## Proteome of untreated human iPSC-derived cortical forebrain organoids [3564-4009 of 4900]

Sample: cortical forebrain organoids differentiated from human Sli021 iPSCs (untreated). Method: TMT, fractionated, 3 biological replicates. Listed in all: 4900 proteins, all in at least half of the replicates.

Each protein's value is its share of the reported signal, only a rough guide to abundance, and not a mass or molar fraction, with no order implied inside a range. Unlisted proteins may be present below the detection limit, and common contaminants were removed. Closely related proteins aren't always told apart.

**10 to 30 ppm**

| Gene | Description |
| --- | --- |
| ABCB6 | ATP-binding cassette sub-family B member 6 |
| ABL2 | Tyrosine-protein kinase ABL2 |
| ABLIM3 | Actin-binding LIM protein 3 |
| ABRACL | Costars family protein ABRACL |
| ACAD10 | Acyl-CoA dehydrogenase family member 10 |
| ACHE | Acetylcholinesterase |
| ACTR1B | Beta-centractin |
| ACY1 | Aminoacylase-1 |
| ADA | Adenosine deaminase |
| ADAM10 | Disintegrin and metalloproteinase domain-containing protein 10 |
| ADPGK | ADP-dependent glucokinase |
| AEBP1 | Adipocyte enhancer-binding protein 1 |
| AFM | Afamin |
| AGTPBP1 | Cytosolic carboxypeptidase 1 |
| AHCTF1 | Protein ELYS |
| ALAD | Delta-aminolevulinic acid dehydratase |
| ALG2 | Alpha-1,3/1,6-mannosyltransferase ALG2 |
| ALG9 | Alpha-1,2-mannosyltransferase ALG9 |
| AMER2 | APC membrane recruitment protein 2 |
| ANGPTL4 | Angiopoietin-related protein 4 |
| ANO10 | Anoctamin-10 |
| ANXA11 | Annexin A11 |
| AP3M2 | AP-3 complex subunit mu-2 |
| APLP1 | Amyloid beta precursor like protein 1 |
| APOL2 | Apolipoprotein L2 |
| ARHGAP5 | Rho GTPase-activating protein 5 |
| ARIH2 | E3 ubiquitin-protein ligase ARIH2 |
| ARL5B | ADP-ribosylation factor-like protein 5B |
| ARL6 | ADP-ribosylation factor-like protein 6 |
| ARL8A | ADP-ribosylation factor-like protein 8A |
| ARMH3 | Armadillo-like helical domain-containing protein 3 |
| ASL | Argininosuccinate lyase |
| ASPM | Abnormal spindle-like microcephaly-associated protein |
| ASPSCR1 | Tether containing UBX domain for GLUT4 |
| ATG7 | Ubiquitin-like modifier-activating enzyme ATG7 |
| ATXN3 | Ataxin-3 |
| B4GAT1 | Beta-1,4-glucuronyltransferase 1 |
| BAG2 | BAG family molecular chaperone regulator 2 |
| BCAM | Basal cell adhesion molecule |
| BCAS3 | BCAS3 microtubule associated cell migration factor |
| BCAT2 | Branched-chain-amino-acid aminotransferase, mitochondrial |
| BCHE | Cholinesterase |
| BCL10 | B-cell lymphoma/leukemia 10 |
| BCL7A | B-cell CLL/lymphoma 7 protein family member A |
| BLOC1S1 | Biogenesis of lysosome-related organelles complex 1 subunit 1 |
| BRD7 | Bromodomain-containing protein 7 |
| C1orf122 | Uncharacterized protein C1orf122 |
| C1S | Complement C1s subcomponent |
| C6orf89 | Bombesin receptor-activated protein C6orf89 |
| C8orf33 | UPF0488 protein C8orf33 |
| CAMKK2 | Calcium/calmodulin-dependent protein kinase kinase 2 |
| CASKIN1 | Caskin-1 |
| CBARP | Voltage-dependent calcium channel beta subunit-associated regulatory protein |
| CCDC167 | Coiled-coil domain-containing protein 167 |
| CCDC25 | Coiled-coil domain-containing protein 25 |
| CCDC92 | Coiled-coil domain-containing protein 92 |
| CCNY | Cyclin-Y |
| CCP110 | Centriolar coiled-coil protein of 110 kDa |
| CD151 | CD151 antigen |
| CD200 | OX-2 membrane glycoprotein |
| CD5L | CD5 antigen-like |
| CDC42BPA | Serine/threonine-protein kinase MRCK alpha |
| CDIPT | CDP-diacylglycerol--inositol 3-phosphatidyltransferase |
| CDK19 | Cyclin-dependent kinase 19 |
| CDK9 | Cyclin-dependent kinase 9 |
| CFAP20 | Cilia- and flagella-associated protein 20 |
| CFAP36 | Cilia- and flagella-associated protein 36 |
| CHAT | Choline O-acetyltransferase |
| CIAO1 | Probable cytosolic iron-sulfur protein assembly protein CIAO1 |
| CNOT2 | CCR4-NOT transcription complex subunit 2 |
| COG1 | Conserved oligomeric Golgi complex subunit 1 |
| COG2 | Conserved oligomeric Golgi complex subunit 2 |
| COG7 | Conserved oligomeric Golgi complex subunit 7 |
| COIL | Coilin |
| COMMD2 | COMM domain-containing protein 2 |
| COMMD3 | COMM domain-containing protein 3 |
| COMMD8 | COMM domain-containing protein 8 |
| COQ7 | NADPH-dependent 3-demethoxyubiquinone 3-hydroxylase, mitochondrial |
| COX20 | Cytochrome c oxidase assembly protein COX20, mitochondrial |
| CPEB4 | Cytoplasmic polyadenylation element-binding protein 4 |
| CPNE8 | Copine-8 |
| CPS1 | Carbamoyl-phosphate synthase [ammonia], mitochondrial |
| CRB2 | Protein crumbs homolog 2 |
| CRTC1 | CREB-regulated transcription coactivator 1 |
| CSPG5 | Chondroitin sulfate proteoglycan 5 |
| CSRP1 | Cysteine and glycine-rich protein 1 |
| CST3 | Cystatin-C |
| CTDNEP1 | CTD nuclear envelope phosphatase 1 |
| CTIF | CBP80/20-dependent translation initiation factor |
| CUTC | Copper homeostasis protein cutC homolog |
| CWC22 | Pre-mRNA-splicing factor CWC22 homolog |
| CWC27 | Spliceosome-associated protein CWC27 homolog |
| DAB2IP | Disabled homolog 2-interacting protein |
| DACH1 | Dachshund homolog 1 |
| DCAF11 | DDB1- and CUL4-associated factor 11 |
| DCTD | Deoxycytidylate deaminase |
| DDRGK1 | DDRGK domain-containing protein 1 |
| DDX27 | Probable ATP-dependent RNA helicase DDX27 |
| DECR2 | Peroxisomal 2,4-dienoyl-CoA reductase [(3E)-enoyl-CoA-producing] |
| DHRS13 | Dehydrogenase/reductase SDR family member 13 |
| DHRS7B | Dehydrogenase/reductase SDR family member 7B |
| DICER1 | Endoribonuclease Dicer |
| DIRAS1 | GTP-binding protein Di-Ras1 |
| DKK3 | Dickkopf-related protein 3 |
| DNAAF5 | Dynein axonemal assembly factor 5 |
| DNAJB6 | DnaJ homolog subfamily B member 6 |
| DNAJC12 | DnaJ homolog subfamily C member 12 |
| DNER | Delta and Notch-like epidermal growth factor-related receptor |
| DNMT3A | DNA (cytosine-5)-methyltransferase 3A |
| DOCK1 | Dedicator of cytokinesis protein 1 |
| DPP9 | Dipeptidyl peptidase 9 |
| DPY19L3 | Protein C-mannosyl-transferase DPY19L3 |
| DTNBP1 | Dysbindin |
| DUSP12 | Dual specificity protein phosphatase 12 |
| EFR3B | Protein EFR3 homolog B |
| EHMT2 | Histone-lysine N-methyltransferase EHMT2 |
| EIF2B4 | Translation initiation factor eIF2B subunit delta |
| ELMO1 | Engulfment and cell motility protein 1 |
| ELP2 | Elongator complex protein 2 |
| EMC10 | ER membrane protein complex subunit 10 |
| EMC6 | ER membrane protein complex subunit 6 |
| ERC2 | ERC protein 2 |
| ERI1 | 3'-5' exoribonuclease 1 |
| ESYT2 | Extended synaptotagmin-2 |
| ETFDH | Electron transfer flavoprotein-ubiquinone oxidoreductase, mitochondrial |
| ETHE1 | Persulfide dioxygenase ETHE1, mitochondrial |
| EXOSC1 | Exosome complex component CSL4 |
| EXOSC4 | Exosome complex component RRP41 |
| EXOSC7 | Exosome complex component RRP42 |
| EXOSC9 | Exosome complex component RRP45 |
| F12 | Coagulation factor XII |
| FAAH | Fatty-acid amide hydrolase 1 |
| FAH | Fumarylacetoacetase |
| FAM114A2 | Protein FAM114A2 |
| FAM131B | Protein FAM131B |
| FAM98A | Protein FAM98A |
| FBLN1 | Fibulin-1 |
| FBN2 | Fibrillin-2 |
| FBXO41 | F-box only protein 41 |
| FCSK | L-fucose kinase |
| FGF1 | Fibroblast growth factor 1 |
| FHIP2A | FHF complex subunit HOOK interacting protein 2A |
| FTL | Ferritin light chain |
| GAD1 | Glutamate decarboxylase 1 |
| GADD45GIP1 | Large ribosomal subunit protein mL64 |
| GALNT1 | Polypeptide N-acetylgalactosaminyltransferase 1 |
| GAPDHS | Glyceraldehyde-3-phosphate dehydrogenase, testis-specific |
| GDAP2 | Ganglioside-induced differentiation-associated protein 2 |
| GDF15 | Growth/differentiation factor 15 |
| GDPD2 | Glycerophosphoinositol inositolphosphodiesterase GDPD2 |
| GEMIN2 | Gem-associated protein 2 |
| GIPC1 | PDZ domain-containing protein GIPC1 |
| GLTP | Glycolipid transfer protein |
| GNB5 | Guanine nucleotide-binding protein subunit beta-5 |
| GOLPH3 | Golgi phosphoprotein 3 |
| GOSR2 | Golgi SNAP receptor complex member 2 |
| GPC6 | Glypican-6 |
| GPD1 | Glycerol-3-phosphate dehydrogenase [NAD(+)], cytoplasmic |
| GPR89B | Golgi pH regulator B |
| GPRIN3 | G protein-regulated inducer of neurite outgrowth 3 |
| GRID1 | Glutamate receptor ionotropic, delta-1 |
| GRPEL2 | GrpE protein homolog 2, mitochondrial |
| GTF2B | Transcription initiation factor IIB |
| HABP2 | Factor VII-activating protease |
| HCCS | Holocytochrome c-type synthase |
| HDDC3 | Guanosine-3',5'-bis(diphosphate) 3'-pyrophosphohydrolase MESH1 |
| HIKESHI | Protein Hikeshi |
| HOMER3 | Homer protein homolog 3 |
| HOXC10 | Homeobox protein Hox-C10 |
| HSD17B8 | (3R)-3-hydroxyacyl-CoA dehydrogenase |
| HSPA1L | Heat shock 70 kDa protein 1-like |
| IFRD1 | Interferon-related developmental regulator 1 |
| IGFBPL1 | Insulin-like growth factor-binding protein-like 1 |
| IMP3 | U3 small nucleolar ribonucleoprotein protein IMP3 |
| IMP4 | U3 small nucleolar ribonucleoprotein protein IMP4 |
| IMPACT | Protein IMPACT |
| IRF2BP1 | Interferon regulatory factor 2-binding protein 1 |
| ITGB4 | Integrin beta-4 |
| ITPKB | Inositol-trisphosphate 3-kinase B |
| IVNS1ABP | Influenza virus NS1A-binding protein |
| JAGN1 | Protein jagunal homolog 1 |
| JAK1 | Tyrosine-protein kinase JAK1 |
| JUN | Transcription factor Jun |
| KAT8 | Histone acetyltransferase KAT8 |
| KCNN3 | Small conductance calcium-activated potassium channel protein 3 |
| KDM4A | Lysine-specific demethylase 4A |
| KIAA0319L | Dyslexia-associated protein KIAA0319-like protein |
| KIF1C | Kinesin-like protein KIF1C |
| KXD1 | KxDL motif-containing protein 1 |
| LACTB | Serine beta-lactamase-like protein LACTB, mitochondrial |
| LAMP5 | Lysosome-associated membrane glycoprotein 5 |
| LCLAT1 | Lysocardiolipin acyltransferase 1 |
| LDLR | Low-density lipoprotein receptor |
| LMTK3 | Serine/threonine-protein kinase LMTK3 |
| LPCAT4 | Lysophospholipid acyltransferase LPCAT4 |
| LRRC14 | Leucine-rich repeat-containing protein 14 |
| LRRC20 | Leucine-rich repeat-containing protein 20 |
| LRRC8A | Volume-regulated anion channel subunit LRRC8A |
| LYRM4 | LYR motif-containing protein 4 |
| MAPK7 | Mitogen-activated protein kinase 7 |
| MARK2 | Serine/threonine-protein kinase MARK2 |
| MBD1 | Methyl-CpG-binding domain protein 1 |
| MDP1 | Magnesium-dependent phosphatase 1 |
| ME3 | NADP-dependent malic enzyme, mitochondrial |
| MED17 | Mediator of RNA polymerase II transcription subunit 17 |
| MED18 | Mediator of RNA polymerase II transcription subunit 18 |
| MED24 | Mediator of RNA polymerase II transcription subunit 24 |
| METTL3 | N(6)-adenosine-methyltransferase catalytic subunit METTL3 |
| Mgu | Uroporphyrinogen-III synthase |
| MICAL1 | [F-actin]-monooxygenase MICAL1 |
| MICU1 | Calcium uptake protein 1, mitochondrial |
| MIEF1 | Mitochondrial dynamics protein MIEF1 |
| MOB1B | MOB kinase activator 1B |
| MOB2 | MOB kinase activator 2 |
| MOSPD2 | Motile sperm domain-containing protein 2 |
| MRAS | Ras-related protein M-Ras |
| MRE11 | Double-strand break repair protein MRE11 |
| MRPL20 | Large ribosomal subunit protein bL20m |
| MRPL22 | Large ribosomal subunit protein uL22m |
| MRPL24 | Large ribosomal subunit protein uL24m |
| MRPL27 | Large ribosomal subunit protein bL27m |
| MRPL28 | Large ribosomal subunit protein bL28m |
| MRPL35 | Large ribosomal subunit protein bL35m |
| MRPL44 | Large ribosomal subunit protein mL44 |
| MRPL45 | Large ribosomal subunit protein mL45 |
| MRPL55 | Large ribosomal subunit protein mL55 |
| MRPS10 | Small ribosomal subunit protein uS10m |
| MRPS14 | Small ribosomal subunit protein uS14m |
| MRPS15 | Small ribosomal subunit protein uS15m |
| MRPS26 | Small ribosomal subunit protein mS26 |
| MRPS5 | Small ribosomal subunit protein uS5m |
| MTARC2 | Mitochondrial amidoxime reducing component 2 |
| MTM1 | Myotubularin |
| MTMR9 | Myotubularin-related protein 9 |
| MYO1C | Unconventional myosin-Ic |
| MYO9B | Unconventional myosin-IXb |
| NAA25 | N-alpha-acetyltransferase 25, NatB auxiliary subunit |
| NDEL1 | Nuclear distribution protein nudE-like 1 |
| NDUFAF1 | Complex I intermediate-associated protein 30, mitochondrial |
| NDUFAF7 | Protein arginine methyltransferase NDUFAF7, mitochondrial |
| NEK6 | Serine/threonine-protein kinase Nek6 |
| NEK9 | Serine/threonine-protein kinase Nek9 |
| NEMF | Ribosome quality control complex subunit NEMF |
| NFKB2 | Nuclear factor NF-kappa-B p100 subunit |
| NOL4L | Nucleolar protein 4-like |
| NOSIP | Nitric oxide synthase-interacting protein |
| NRAS | GTPase NRas |
| NRXN3 | Neurexin-3 |
| NT5C3A | Cytosolic 5'-nucleotidase 3A |
| NUP153 | Nuclear pore complex protein Nup153 |
| ODR4 | Protein odr-4 homolog |
| OPHN1 | Oligophrenin-1 |
| OS9 | Protein OS-9 |
| OSBPL11 | Oxysterol-binding protein-related protein 11 |
| OSGEP | tRNA N6-adenosine threonylcarbamoyltransferase |
| OTULINL | Inactive ubiquitin thioesterase OTULINL |
| PACS2 | Phosphofurin acidic cluster sorting protein 2 |
| PACSIN1 | Protein kinase C and casein kinase substrate in neurons protein 1 |
| PALM2AKAP2 | PALM2-AKAP2 fusion protein |
| PARD6B | Partitioning defective 6 homolog beta |
| PAXBP1 | PAX3- and PAX7-binding protein 1 |
| PBK | Lymphokine-activated killer T-cell-originated protein kinase |
| PBLD | Phenazine biosynthesis-like domain-containing protein |
| PBX2 | Pre-B-cell leukemia transcription factor 2 |
| PCBP3 | Poly(rC)-binding protein 3 |
| PCDH10 | Protocadherin-10 |
| PCM1 | Pericentriolar material 1 protein |
| PCYT1B | Choline-phosphate cytidylyltransferase B |
| PDCL | Phosducin-like protein |
| PDE1C | Dual specificity calcium/calmodulin-dependent 3',5'-cyclic nucleotide phosphodiesterase 1C |
| PDE4DIP | Myomegalin |
| PEG10 | Retrotransposon-derived protein PEG10 |
| PEX16 | Peroxisomal membrane protein PEX16 |
| PGS1 | CDP-diacylglycerol--glycerol-3-phosphate 3-phosphatidyltransferase, mitochondrial |
| PHF1 | PHD finger protein 1 |
| PHF14 | PHD finger protein 14 |
| PHF2 | Lysine-specific demethylase PHF2 |
| PHF20L1 | PHD finger protein 20-like protein 1 |
| PHF24 | PHD finger protein 24 |
| PHIP | PH-interacting protein |
| PI4KA | Phosphatidylinositol 4-kinase alpha |
| PIGU | GPI-anchor transamidase component PIGU |
| PIK3C3 | Phosphatidylinositol 3-kinase catalytic subunit type 3 |
| PITPNM1 | Membrane-associated phosphatidylinositol transfer protein 1 |
| PLCL1 | Inactive phospholipase C-like protein 1 |
| PLCL2 | Inactive phospholipase C-like protein 2 |
| PLIN2 | Perilipin-2 |
| PNPLA2 | Patatin-like phospholipase domain-containing protein 2 |
| PNPLA8 | Calcium-independent phospholipase A2-gamma |
| POGLUT3 | Protein O-glucosyltransferase 3 |
| POLR2D | DNA-directed RNA polymerase II subunit RPB4 |
| POLR2G | DNA-directed RNA polymerase II subunit RPB7 |
| POMK | Protein O-mannose kinase |
| PPFIA1 | Liprin-alpha-1 |
| PPIE | Peptidyl-prolyl cis-trans isomerase E |
| PPM1F | Protein phosphatase 1F |
| PPP1R9A | Neurabin-1 |
| PPP2CB | Serine/threonine-protein phosphatase 2A catalytic subunit beta isoform |
| PPP3CC | Serine/threonine-protein phosphatase 2B catalytic subunit gamma isoform |
| PPP4R1 | Serine/threonine-protein phosphatase 4 regulatory subunit 1 |
| PPP6R2 | Serine/threonine-protein phosphatase 6 regulatory subunit 2 |
| PREB | Guanine nucleotide-exchange factor SEC12 |
| PRMT3 | Protein arginine N-methyltransferase 3 |
| PRPS2 | Ribose-phosphate pyrophosphokinase 2 |
| PSMG2 | Proteasome assembly chaperone 2 |
| PTGDS | Prostaglandin-H2 D-isomerase |
| PTPN9 | Tyrosine-protein phosphatase non-receptor type 9 |
| PTPRA | Receptor-type tyrosine-protein phosphatase alpha |
| PUM3 | Pumilio homolog 3 |
| PVR | Poliovirus receptor |
| PWP2 | Periodic tryptophan protein 2 homolog |
| RAB30 | Ras-related protein Rab-30 |
| RABL6 | Rab-like protein 6 |
| RALYL | RNA-binding Raly-like protein |
| RAMAC | RNA guanine-N7 methyltransferase activating subunit |
| RANGRF | Ran guanine nucleotide release factor |
| RBM15B | Putative RNA-binding protein 15B |
| RBM4 | RNA-binding protein 4 |
| RFC5 | Replication factor C subunit 5 |
| RFK | Riboflavin kinase |
| RGS6 | Regulator of G-protein signaling 6 |
| RGS7 | Regulator of G-protein signaling 7 |
| RHOT2 | Mitochondrial Rho GTPase 2 |
| RMC1 | Regulator of MON1-CCZ1 complex |
| RMND1 | Required for meiotic nuclear division protein 1 homolog |
| RNF170 | E3 ubiquitin-protein ligase RNF170 |
| RPAP1 | RNA polymerase II-associated protein 1 |
| RPAP3 | RNA polymerase II-associated protein 3 |
| RPL26L1 | Ribosomal protein uL24-like |
| RRP9 | U3 small nucleolar RNA-interacting protein 2 |
| RSF1 | Remodeling and spacing factor 1 |
| RTF2 | Replication termination factor 2 |
| RUNDC3A | RUN domain-containing protein 3A |
| SAP130 | Histone deacetylase complex subunit SAP130 |
| SCAF4 | SR-related and CTD-associated factor 4 |
| SCFD2 | Sec1 family domain-containing protein 2 |
| SCGN | Secretagogin |
| SEC24D | Protein transport protein Sec24D |
| SEL1L | Protein sel-1 homolog 1 |
| SELENOT | Thioredoxin reductase-like selenoprotein T |
| SENP8 | Sentrin-specific protease 8 |
| SERINC1 | Serine incorporator 1 |
| SESN2 | Sestrin-2 |
| SEZ6 | Seizure protein 6 homolog |
| SEZ6L | Seizure 6-like protein |
| SH3BP4 | SH3 domain-binding protein 4 |
| SIL1 | Nucleotide exchange factor SIL1 |
| SLC17A6 | Vesicular glutamate transporter 2 |
| SLC25A10 | Mitochondrial dicarboxylate carrier |
| SLC2A8 | Solute carrier family 2, facilitated glucose transporter member 8 |
| SLC37A4 | Glucose-6-phosphate exchanger SLC37A4 |
| SLC38A10 | Solute carrier family 38 member 10 |
| SLC4A10 | Sodium-driven chloride bicarbonate exchanger |
| SLC4A7 | Sodium bicarbonate cotransporter 3 |
| SLC4A8 | Electroneutral sodium bicarbonate exchanger 1 |
| SLC7A1 | High affinity cationic amino acid transporter 1 |
| SLC8A1 | Sodium/calcium exchanger 1 |
| SLC8A2 | Sodium/calcium exchanger 2 |
| SMARCA2 | SWI/SNF-related matrix-associated actin-dependent regulator of chromatin subfamily A member 2 |
| SMARCD3 | SWI/SNF-related matrix-associated actin-dependent regulator of chromatin subfamily D member 3 |
| SMG9 | Nonsense-mediated mRNA decay factor SMG9 |
| SNRNP27 | U4/U6.U5 small nuclear ribonucleoprotein 27 kDa protein |
| SNX16 | Sorting nexin-16 |
| SNX17 | Sorting nexin-17 |
| SNX30 | Sorting nexin-30 |
| SORBS2 | Sorbin and SH3 domain-containing protein 2 |
| SOWAHC | Ankyrin repeat domain-containing protein SOWAHC |
| SPOCK1 | Testican-1 |
| SPOCK3 | Testican-3 |
| STK24 | Serine/threonine-protein kinase 24 |
| STK32C | Serine/threonine-protein kinase 32C |
| STK4 | Serine/threonine-protein kinase 4 |
| STOM | Stomatin |
| STRN | Striatin |
| STX18 | Syntaxin-18 |
| STX6 | Syntaxin-6 |
| STX8 | Syntaxin-8 |
| SUMO3 | Small ubiquitin-related modifier 3 |
| SURF1 | Surfeit locus protein 1 |
| SV2C | Synaptic vesicle glycoprotein 2C |
| SVIL | Supervillin |
| SYNRG | Synergin gamma |
| SZRD1 | SUZ RNA-binding domain-containing |
| TAF10 | Transcription initiation factor TFIID subunit 10 |
| TAOK2 | Serine/threonine-protein kinase TAO2 |
| TAP2 | Antigen peptide transporter 2 |
| TATDN1 | Deoxyribonuclease TATDN1 |
| TBC1D9B | TBC1 domain family member 9B |
| TBPL2 | TATA box-binding protein-like 2 |
| TCAF1 | TRPM8 channel-associated factor 1 |
| TENM2 | Teneurin-2 |
| TFIP11 | Tuftelin-interacting protein 11 |
| TGFBI | Transforming growth factor-beta-induced protein ig-h3 |
| TIMM10B | Mitochondrial import inner membrane translocase subunit Tim10 B |
| TMEM132A | Transmembrane protein 132A |
| TMEM14C | Transmembrane protein 14C |
| TMEM231 | Transmembrane protein 231 |
| TMEM87A | Transmembrane protein 87A |
| TMEM9 | Proton-transporting V-type ATPase complex assembly regulator TMEM9 |
| TMTC4 | Protein O-mannosyl-transferase TMTC4 |
| TRAPPC5 | Trafficking protein particle complex subunit 5 |
| TRAPPC6B | Trafficking protein particle complex subunit 6B |
| TRAPPC9 | Trafficking protein particle complex subunit 9 |
| TRIM27 | Zinc finger protein RFP |
| TRIM33 | E3 ubiquitin-protein ligase TRIM33 |
| TSSC4 | U5 small nuclear ribonucleoprotein TSSC4 |
| TTC9B | Tetratricopeptide repeat protein 9B |
| TTL | Tubulin--tyrosine ligase |
| TUBGCP2 | Gamma-tubulin complex component 2 |
| UBE2F | NEDD8-conjugating enzyme UBE2F |
| UBE2J1 | Ubiquitin-conjugating enzyme E2 J1 |
| UBE2L6 | Ubiquitin/ISG15-conjugating enzyme E2 L6 |
| UBE2R2 | Ubiquitin-conjugating enzyme E2 R2 |
| UBL5 | Ubiquitin-like protein 5 |
| UBQLN1 | Ubiquilin-1 |
| UBR5 | E3 ubiquitin-protein ligase UBR5 |
| UNC45A | Protein unc-45 homolog A |
| USP19 | Ubiquitin carboxyl-terminal hydrolase 19 |
| USP48 | Ubiquitin carboxyl-terminal hydrolase 48 |
| USP8 | Ubiquitin carboxyl-terminal hydrolase 8 |
| UTP18 | U3 small nucleolar RNA-associated protein 18 homolog |
| VEZF1 | Vascular endothelial zinc finger 1 |
| VPS13A | Intermembrane lipid transfer protein VPS13A |
| VPS37A | Vacuolar protein sorting-associated protein 37A |
| VPS8 | Vacuolar protein sorting-associated protein 8 homolog |
| VWA8 | von Willebrand factor A domain-containing protein 8 |
| WASH2P | WAS protein family homolog 2 |
| WDR26 | WD repeat-containing protein 26 |
| WDR3 | WD repeat-containing protein 3 |
| WDR33 | pre-mRNA 3' end processing protein WDR33 |
| WDR36 | WD repeat-containing protein 36 |
| WDR43 | WD repeat-containing protein 43 |
| WDR75 | WD repeat-containing protein 75 |
| WNT4 | Protein Wnt-4 |
| YARS2 | Tyrosine--tRNA ligase, mitochondrial |
| YME1L1 | ATP-dependent zinc metalloprotease YME1L1 |
| YTHDF1 | YTH domain-containing family protein 1 |
| YTHDF2 | YTH domain-containing family protein 2 |
| YTHDF3 | YTH domain-containing family protein 3 |
| ZFP91 | E3 ubiquitin-protein ligase ZFP91 |
| ZMYM3 | Zinc finger MYM-type protein 3 |
| ZNF384 | Zinc finger protein 384 |
| ZNF532 | Zinc finger protein 532 |
| ZNF629 | Zinc finger protein 629 |
| ZNF711 | Zinc finger protein 711 |
| ZNG1B | Zinc-regulated GTPase metalloprotein activator 1B |